TPD52 Uncharacterized protein, Canis lupus

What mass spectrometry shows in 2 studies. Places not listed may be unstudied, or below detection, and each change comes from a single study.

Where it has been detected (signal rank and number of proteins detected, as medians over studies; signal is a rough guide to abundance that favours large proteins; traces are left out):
- MDCK cells (Canis lupus familiaris with Influenza A virus)  rank 570 of 1300 (1 study)
- SI-6 cells (Canis lupus familiaris with Influenza A virus)  rank 620 of 1300 (1 study)

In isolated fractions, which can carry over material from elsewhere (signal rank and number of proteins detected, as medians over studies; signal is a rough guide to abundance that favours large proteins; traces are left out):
- distal colon, mucus  rank 490 of 3600 (1 study)
- ileum, mucus  rank 510 of 3100 (1 study)
- duodenum, mucus  rank 560 of 3300 (1 study)
- jejunum, mucus  rank 600 of 3500 (1 study)
- proximal colon, mucus  rank 610 of 3200 (1 study)
- cecum, mucus  rank 580 of 2700 (1 study)